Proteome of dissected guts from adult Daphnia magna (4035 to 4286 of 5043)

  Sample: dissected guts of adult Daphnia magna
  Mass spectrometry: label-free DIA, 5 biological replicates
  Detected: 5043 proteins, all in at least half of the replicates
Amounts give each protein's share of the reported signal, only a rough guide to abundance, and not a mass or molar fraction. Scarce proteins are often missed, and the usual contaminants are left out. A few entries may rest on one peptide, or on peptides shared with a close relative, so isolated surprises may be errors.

| Rank | Gene | Protein name | Abundance (ppm) |
| --- | --- | --- | --- |
| 4035 | APZ42_017740 | Sperm-associated antigen | 8.4 |
| 4036 | APZ42_033732 | Phosphofurin acidic cluster sorting protein | 8.4 |
| 4037 | APZ42_021533 | Transport protein Sec24B protein | 8.4 |
| 4038 | APZ42_032139 | Elongator complex protein 1 | 8.4 |
| 4039 | APZ42_025083 | Autophagy-related protein 2 A | 8.4 |
| 4040 | APZ42_023580 | Disco-interacting protein 2 B | 8.4 |
| 4041 | APZ42_029151 | Putative Triacylglycerol lipase | 8.4 |
| 4042 | APZ42_017206 | Phosphatidylinositol glycan anchor biosynthesis class U protein | 8.4 |
| 4043 | EOG090X0APF | AN1-type zinc finger protein 2B | 8.4 |
| 4044 | APZ42_018116 | Anaphase-promoting complex subunit CDC26 | 8.4 |
| 4045 | APZ42_017449 | Palmitoyltransferase | 8.4 |
| 4046 | APZ42_027289 | Chloride channel protein | 8.4 |
| 4047 | APZ42_022277 | Non-specific serine/threonine protein kinase | 8.4 |
| 4048 | APZ42_018045 | Pleckstrin domain-containing family J member 1 | 8.4 |
| 4049 | APZ42_000792 | Isoleucyl-tRNA synthetase | 8.3 |
| 4050 | APZ42_033975 | Asparaginase | 8.3 |
| 4051 | APZ42_011386 | Epidermal growth factor 7-like protein | 8.3 |
| 4052 | APZ42_032687 | Phosphorylase b kinase regulatory subunit | 8.3 |
| 4053 | APZ42_020883 | Uncharacterized protein | 8.3 |
| 4054 | APZ42_017603 | AT-rich interactive domain-containing protein 1A | 8.3 |
| 4055 | APZ42_024847 | Uncharacterized protein | 8.3 |
| 4056 | APZ42_001885 | Ecdysone-induced protein 63E-like protein | 8.3 |
| 4057 | APZ42_034049 | ATP-dependent RNA helicase YTHDC2 | 8.3 |
| 4058 | APZ42_012657 | Cleavage and polyadenylation specificity factor subunit 2 | 8.3 |
| 4059 | APZ42_017208 | RING-type domain-containing protein | 8.2 |
| 4060 | APZ42_000593 | Transmembrane protein 223 | 8.2 |
| 4061 | APZ42_013636 | Uncharacterized protein | 8.2 |
| 4062 | APZ42_014628 | ABC transporter | 8.2 |
| 4063 | APZ42_007055 | Nuclear pore complex protein Nup155 | 8.2 |
| 4064 | APZ42_016126 | Uncharacterized protein | 8.2 |
| 4065 | APZ42_031769 | Synaptic vesicle glycoprotein 2B | 8.2 |
| 4066 | APZ42_016617 | Putative Sorting nexin-5 | 8.2 |
| 4067 | APZ42_028253 | Regulation of nuclear pre-mRNA domain-containing protein 1B | 8.2 |
| 4068 | APZ42_034438 | Structural maintenance of chromosomes protein | 8.2 |
| 4069 | APZ42_026549 | alpha-1,2-Mannosidase | 8.1 |
| 4070 | APZ42_012619 | Transmembrane and coiled-coil domains protein 3 | 8.1 |
| 4071 | APZ42_022681 | Adenosylhomocysteinase | 8.1 |
| 4072 | APZ42_027122 | Mannosyltransferase | 8.1 |
| 4073 | APZ42_026047 | Polypeptide N-acetylgalactosaminyltransferase | 8.1 |
| 4074 | APZ42_019485 | Putative Inversin | 8.1 |
| 4075 | APZ42_022763 | THO complex subunit | 8.1 |
| 4076 | APZ42_034051 | Vacuolar protein sorting-associated protein 33B | 8.1 |
| 4077 | APZ42_014064 | Putative WD repeat-containing protein 47 | 8.1 |
| 4078 | APZ42_006353 | Protein kinase domain-containing protein | 8.1 |
| 4079 | APZ42_026105 | Condensin complex subunit 1 | 8.1 |
| 4080 | APZ42_016631 | WD repeat-containing protein 55 homolog | 8.1 |
| 4081 | APZ42_023486 | Clip-domain serine protease | 8.1 |
| 4082 | APZ42_022388 | Cytosolic Fe-S cluster assembly factor NUBP2 homolog | 8.1 |
| 4083 | APZ42_027379 | Transcription initiation factor TFIID subunit | 8.1 |
| 4084 | APZ42_022371 | Acyl-CoA synthetase family member 2, mitochondrial | 8.1 |
| 4085 | APZ42_018678 | Putative Myocyte-specific enhancer factor 2A | 8 |
| 4086 | APZ42_009989 | Uncharacterized protein | 8 |
| 4087 | APZ42_027855 | Amino acid transporter | 8 |
| 4088 | APZ42_020002 | DnaJ subfamily B member | 8 |
| 4089 | EOG090X09BQ | Small ribosomal subunit protein uS15m | 8 |
| 4090 | EOG090X0IGL | Transmembrane protein 208 | 8 |
| 4091 | APZ42_034046 | Exportin-4 | 8 |
| 4092 | APZ42_007851 | Protein kinase domain-containing protein | 8 |
| 4093 | APZ42_031764 | Mitogen-activated protein kinase kinase kinase | 8 |
| 4094 | EOG090X0MUO | 39S ribosomal protein L48 | 8 |
| 4095 | Fen1 | Flap endonuclease 1 | 8 |
| 4096 | APZ42_018207 | Thioredoxin domain-containing protein | 8 |
| 4097 | APZ42_028239 | Fascin | 8 |
| 4098 | APZ42_028983 | ATP-dependent chromatin assembly factor large subunit | 8 |
| 4099 | APZ42_034135 | RING-type E3 ubiquitin transferase | 7.9 |
| 4100 | APZ42_002073 | Protein kinase domain-containing protein | 7.9 |
| 4101 | APZ42_009614 | Uncharacterized protein | 7.9 |
| 4102 | APZ42_019031 | Poly glycohydrolase ARH3 | 7.9 |
| 4103 | APZ42_022521 | Guanine nucleotide-binding protein G(F) subunit alpha | 7.9 |
| 4104 | APZ42_016450 | Putative Transcription initiation factor TFIID subunit 4 | 7.9 |
| 4105 | APZ42_032311 | Sulfotransferase 4A1 | 7.9 |
| 4106 | EOG090X08Y3 | EOG090X08Y3 | 7.9 |
| 4107 | APZ42_030625 | COBW domain-containing protein | 7.9 |
| 4108 | APZ42_023456 | DUF547 domain-containing protein | 7.9 |
| 4109 | APZ42_026107 | Raf serine/threonine-protein kinase phl | 7.9 |
| 4110 | APZ42_017606 | Importin-9 | 7.9 |
| 4111 | APZ42_015122 | Putative Sarcolemmal membrane-associated protein sarcolemmal-associated protein | 7.9 |
| 4112 | APZ42_020659 | Peptide deformylase | 7.9 |
| 4113 | APZ42_021087 | Uncharacterized protein | 7.9 |
| 4114 | APZ42_021858 | CD2 antigen cytoplasmic tail-binding protein | 7.9 |
| 4115 | APZ42_019419 | Zona pellucida sperm-binding protein | 7.9 |
| 4116 | APZ42_032159 | PBPe domain-containing protein | 7.9 |
| 4117 | APZ42_024513 | Cytoplasmic tRNA 2-thiolation protein 1 | 7.9 |
| 4118 | APZ42_011967 | Acyl-CoA synthetase family member 2, mitochondrial | 7.9 |
| 4119 | APZ42_020282 | Histone deacetylase | 7.8 |
| 4120 | APZ42_021271 | PEST proteolytic signal-containing nuclear protein | 7.8 |
| 4121 | APZ42_013330 | Ornithine decarboxylase | 7.8 |
| 4122 | APZ42_005292 | Tetraspanin | 7.8 |
| 4123 | APZ42_013957 | Drop dead | 7.8 |
| 4124 | APZ42_017607 | Bigmax | 7.8 |
| 4125 | APZ42_032689 | Integrator 1 | 7.8 |
| 4126 | APZ42_025441 | 4-coumarate--CoA ligase | 7.8 |
| 4127 | APZ42_022244 | Uncharacterized protein | 7.8 |
| 4128 | APZ42_012387 | Phosphoinositide phospholipase C | 7.8 |
| 4129 | APZ42_028207 | 3-hydroxypropionyl-Coenzyme A dehydratase | 7.8 |
| 4130 | APZ42_023691 | 6-phosphogluconate dehydrogenase, decarboxylating | 7.8 |
| 4131 | APZ42_026783 | Sepiapterin reductase | 7.8 |
| 4132 | APZ42_014300 | ESCRT-II complex subunit VPS25 | 7.8 |
| 4133 | APZ42_014749 | Uncharacterized protein | 7.8 |
| 4134 | APZ42_020356 | Uncharacterized protein | 7.8 |
| 4135 | APZ42_030811 | Trypsin alpha | 7.8 |
| 4136 | APZ42_017553 | Chitin-binding type-2 domain-containing protein | 7.7 |
| 4137 | APZ42_022682 | Cholesterol 24-hydroxylase | 7.7 |
| 4138 | APZ42_010927 | Replication factor C subunit 2 | 7.7 |
| 4139 | APZ42_018587 | Bridge-like lipid transfer protein family member 1 middle region domain-containing protein | 7.7 |
| 4140 | APZ42_007124 | Matrin-type domain-containing protein | 7.7 |
| 4141 | APZ42_034352 | Uncharacterized protein | 7.7 |
| 4142 | APZ42_014295 | RNA helicase | 7.7 |
| 4143 | EOG090X06VP | Phosphatidate cytidylyltransferase, mitochondrial | 7.7 |
| 4144 | APZ42_011730 | WW domain-binding protein | 7.6 |
| 4145 | APZ42_026535 | Metallothionein B | 7.6 |
| 4146 | APZ42_024154 | WASH complex subunit 7 | 7.6 |
| 4147 | APZ42_033770 | Putative Coilin/sw | 7.6 |
| 4148 | APZ42_021496 | Flotillin-2 | 7.6 |
| 4149 | APZ42_010900 | RNA polymerase II subunit A C-terminal domain phosphatase | 7.6 |
| 4150 | EOG090X0MNX | 28S ribosomal protein S14, mitochondrial | 7.6 |
| 4151 | APZ42_000639 | Caspase family p20 domain-containing protein | 7.6 |
| 4152 | APZ42_024299 | Protein kinase domain-containing protein | 7.6 |
| 4153 | APZ42_027315 | Mitochondrial import inner membrane translocase subunit Tim9 | 7.6 |
| 4154 | APZ42_022854 | Putative ATP-dependent RNA helicase DHX33 | 7.6 |
| 4155 | APZ42_010894 | AT15442p | 7.5 |
| 4156 | APZ42_017347 | Nicotinamide-nucleotide adenylyltransferase | 7.5 |
| 4157 | APZ42_022933 | Protein MAD1 | 7.5 |
| 4158 | APZ42_017788 | Syntaxin-binding 5-like protein | 7.5 |
| 4159 | EOG090X00E0 | EOG090X00E0 | 7.5 |
| 4160 | APZ42_026286 | GDP-fucose protein O-fucosyltransferase 1 | 7.5 |
| 4161 | APZ42_019695 | Rho GTPase-activating protein | 7.5 |
| 4162 | APZ42_009443 | Putative Uracil phosphoribosyltransferase | 7.5 |
| 4163 | APZ42_033090 | Uncharacterized protein | 7.5 |
| 4164 | APZ42_019571 | Putative RNA-binding protein 19 | 7.5 |
| 4165 | APZ42_032452 | Choline/ethanolamine kinase | 7.5 |
| 4166 | APZ42_029399 | Synaptic vesicle membrane protein VAT-1 | 7.5 |
| 4167 | EOG090X0APJ | U3 small nucleolar ribonucleoprotein protein IMP3 | 7.5 |
| 4168 | APZ42_015743 | Ankyrin repeat and protein kinase domain-containing protein 1 | 7.5 |
| 4169 | APZ42_022875 | DNA-directed RNA polymerase III subunit RPC9 | 7.4 |
| 4170 | APZ42_028603 | N-acetyltransferase 9 protein | 7.4 |
| 4171 | APZ42_015040 | Phosphoinositide phospholipase C | 7.4 |
| 4172 | APZ42_016820 | Cysteine and histidine-rich protein 1 | 7.4 |
| 4173 | APZ42_024506 | WD repeat and FYVE domain-containing protein | 7.4 |
| 4174 | APZ42_016875 | RING-type E3 ubiquitin transferase | 7.4 |
| 4175 | APZ42_034278 | Folate gamma-glutamyl hydrolase | 7.4 |
| 4176 | APZ42_002661 | SWI/SNF-related matrix-associated actin-dependent regulator of chromatin subfamily D member | 7.4 |
| 4177 | APZ42_001270 | ABC protein, subfamily ABCG | 7.4 |
| 4178 | APZ42_023827 | Ribosomal biogenesis protein LAS1L | 7.4 |
| 4179 | APZ42_015690 | Uncharacterized protein | 7.4 |
| 4180 | APZ42_020470 | Ferredoxin 2 | 7.4 |
| 4181 | APZ42_015982 | Putative Alsin | 7.4 |
| 4182 | APZ42_012877 | Protein GRAF | 7.3 |
| 4183 | APZ42_027197 | La ribonucleoprotein domain family member 7 | 7.3 |
| 4184 | APZ42_021448 | Peroxin-14 | 7.3 |
| 4185 | APZ42_030531 | Williams-Beuren Syndrome chromosomal region 16 protein | 7.3 |
| 4186 | APZ42_012437 | Replication factor C subunit 3 | 7.3 |
| 4187 | APZ42_025131 | RT_RNaseH domain-containing protein | 7.3 |
| 4188 | APZ42_034478 | Vacuolar protein sorting-associated protein 52 homolog | 7.3 |
| 4189 | APZ42_030953 | SAM domain-containing protein | 7.3 |
| 4190 | APZ42_032067 | Protein kinase domain-containing protein | 7.3 |
| 4191 | APZ42_026739 | USE1-like protein | 7.3 |
| 4192 | APZ42_018328 | Uncharacterized protein | 7.3 |
| 4193 | APZ42_023838 | Ubiquinone biosynthesis protein COQ9, mitochondrial | 7.3 |
| 4194 | EOG090X0AMT | ELMO domain-containing protein | 7.3 |
| 4195 | APZ42_028702 | Chorion peroxidase | 7.2 |
| 4196 | APZ42_019952 | Serine/threonine-protein kinase tousled 1 | 7.2 |
| 4197 | APZ42_017805 | Mediator complex subunit 25 | 7.2 |
| 4198 | APZ42_028298 | Tafazzin family protein | 7.2 |
| 4199 | APZ42_013464 | Serine/arginine repetitive matrix protein | 7.2 |
| 4200 | APZ42_028238 | PRP4 pre-mRNA-processing factor 4 homolog | 7.2 |
| 4201 | EOG090X02H3 | Down-regulated by CTNNB1 A protein | 7.2 |
| 4202 | APZ42_022382 | 5'-nucleotidase domain-containing protein 4 | 7.2 |
| 4203 | APZ42_014923 | Uncharacterized protein | 7.2 |
| 4204 | APZ42_004398 | Uncharacterized protein | 7.2 |
| 4205 | APZ42_025148 | Nucleolar protein 12 | 7.2 |
| 4206 | APZ42_013757 | Peptidase A2 domain-containing protein | 7.2 |
| 4207 | APZ42_026325 | Ubiquitinyl hydrolase 1 | 7.2 |
| 4208 | APZ42_032068 | Smoothelin domain-containing protein | 7.2 |
| 4209 | APZ42_010999 | Transcription initiation factor IIE subunit alpha | 7.2 |
| 4210 | APZ42_016516 | Inactive phospholipid phosphatase 7 | 7.2 |
| 4211 | APZ42_000669 | 28S ribosomal protein S9 | 7.1 |
| 4212 | EOG090X0BPM | CDK-activating kinase assembly factor MAT1 | 7.1 |
| 4213 | APZ42_023765 | RING-type E3 ubiquitin transferase | 7.1 |
| 4214 | APZ42_032565 | Putative Ubiquitin-conjugating enzyme E2 J1 | 7.1 |
| 4215 | APZ42_016054 | Uncharacterized protein | 7.1 |
| 4216 | EOG090X08OG | Mitochondrial fission factor | 7.1 |
| 4217 | APZ42_024492 | U2 snRNP-associated SURP motif-containing protein | 7.1 |
| 4218 | APZ42_017346 | MIT domain-containing protein | 7.1 |
| 4219 | APZ42_026064 | BTB domain-containing protein | 7.1 |
| 4220 | EOG090X0J9J | Biogenesis of lysosome-related organelles complex 1 subunit 2 | 7.1 |
| 4221 | APZ42_034504 | Genetic suppressor element 1 | 7.1 |
| 4222 | APZ42_022839 | Uncharacterized protein | 7.1 |
| 4223 | APZ42_029206 | Oxysterol-binding protein | 7.1 |
| 4224 | APZ42_015311 | TGF-beta-activated kinase 1 and MAP3K7-binding protein | 7.1 |
| 4225 | EOG090X0A11 | Cyclohex-1-ene-1-carboxyl-coa hydratase | 7.1 |
| 4226 | APZ42_032785 | SCY1 protein 2 | 7.1 |
| 4227 | APZ42_024198 | Zinc transporter | 7 |
| 4228 | APZ42_031955 | Cullin-2 | 7 |
| 4229 | EOG090X0F73 | EOG090X0F73 | 7 |
| 4230 | APZ42_021008 | Furry protein | 7 |
| 4231 | APZ42_020608 | Phosphorylase kinase | 7 |
| 4232 | APZ42_026289 | Exchange protein directly activated by cAMP | 7 |
| 4233 | APZ42_027271 | Component of oligomeric Golgi complex 7 | 7 |
| 4234 | APZ42_001575 | Putative Dedicator of cytokinesis protein | 7 |
| 4235 | APZ42_012155 | FGFR1 oncogene partner 2 | 7 |
| 4236 | APZ42_022418 | Iron-sulfur protein NUBPL | 7 |
| 4237 | APZ42_025289 | Complex I-MNLL | 7 |
| 4238 | APZ42_015594 | ANK_REP_REGION domain-containing protein | 7 |
| 4239 | APZ42_030994 | Leucyl-tRNA synthetase | 7 |
| 4240 | APZ42_034262 | Uncharacterized protein | 7 |
| 4241 | APZ42_030263 | Zinc finger and BTB domain-containing protein 18 | 6.9 |
| 4242 | APZ42_032529 | Uncharacterized protein | 6.9 |
| 4243 | APZ42_017572 | Aspartyl-tRNA synthetase | 6.9 |
| 4244 | APZ42_013805 | Beta-1,4-mannosyl-glycoprotein 4-beta-N-acetylglucosaminyltransferase | 6.9 |
| 4245 | APZ42_021861 | Dual specificity protein phosphatase 5 | 6.9 |
| 4246 | APZ42_028295 | Centrosomin's beautiful sister-like protein | 6.9 |
| 4247 | APZ42_010994 | Kelch-like protein diablo | 6.9 |
| 4248 | APZ42_019774 | Tuftelin-interacting protein 11 | 6.9 |
| 4249 | APZ42_024144 | Acyl-CoA-binding protein | 6.9 |
| 4250 | APZ42_022474 | Uncharacterized protein | 6.9 |
| 4251 | APZ42_034389 | Tox-ART-HYD1 domain-containing protein | 6.9 |
| 4252 | APZ42_013792 | Epididymal secretory protein E1 | 6.9 |
| 4253 | APZ42_034405 | N-acetyltransferase domain-containing protein | 6.9 |
| 4254 | APZ42_025386 | Uncharacterized protein | 6.9 |
| 4255 | APZ42_016294 | Acetyl-coenzyme A synthetase | 6.9 |
| 4256 | APZ42_014663 | Retinoblastoma family protein | 6.9 |
| 4257 | APZ42_029155 | Palmitoyltransferase | 6.9 |
| 4258 | APZ42_015993 | Beag | 6.9 |
| 4259 | APZ42_021410 | NADH dehydrogenase (Ubiquinone) complex I, assembly factor | 6.9 |
| 4260 | APZ42_016655 | Beta-hexosaminidase | 6.9 |
| 4261 | APZ42_019010 | Mitochondrial intermediate peptidase | 6.9 |
| 4262 | APZ42_030931 | Microtubule-associated proteins 1A/1B light chain 3A | 6.8 |
| 4263 | APZ42_011425 | CWF19 protein 2 | 6.8 |
| 4264 | APZ42_015014 | Cleavage and polyadenylation specificity factor subunit 1 | 6.8 |
| 4265 | APZ42_017924 | Putative MOG interacting and ectopic P-granules protein | 6.8 |
| 4266 | EOG090X028J | Abnormal oocyte | 6.8 |
| 4267 | APZ42_008559 | Kinesin-like protein | 6.8 |
| 4268 | APZ42_034312 | Phosphatase and actin regulator | 6.8 |
| 4269 | APZ42_026389 | Lipid phosphate phosphohydrolase 1 | 6.8 |
| 4270 | APZ42_020498 | WD repeat-containing protein 44 | 6.8 |
| 4271 | APZ42_023967 | J domain-containing protein | 6.8 |
| 4272 | APZ42_033980 | Replication factor C subunit 1 | 6.8 |
| 4273 | APZ42_029033 | Stromal antigen, copy A-like protein | 6.8 |
| 4274 | APZ42_033375 | SWI/SNF-related matrix-associated actin-dependent regulator of chromatin subfamily D member | 6.8 |
| 4275 | APZ42_004616 | Lysosomal alpha-glucosidase | 6.7 |
| 4276 | APZ42_015813 | UPF0545 protein | 6.7 |
| 4277 | APZ42_033734 | Phosphodiesterase | 6.7 |
| 4278 | APZ42_031918 | Carboxylic ester hydrolase | 6.7 |
| 4279 | APZ42_012885 | UDP-N-acetylglucosamine transporter | 6.7 |
| 4280 | APZ42_023910 | Transporter | 6.7 |
| 4281 | APZ42_029341 | WD repeat-containing protein | 6.7 |
| 4282 | APZ42_020546 | Putative RNA exonuclease 4 | 6.7 |
| 4283 | APZ42_027441 | 3 beta-hydroxysteroid dehydrogenase type 7 | 6.7 |
| 4284 | APZ42_028943 | Nucleoside diphosphate kinase | 6.7 |
| 4285 | APZ42_017790 | Putative Toll-9 | 6.7 |
| 4286 | APZ42_016880 | Grip71 | 6.7 |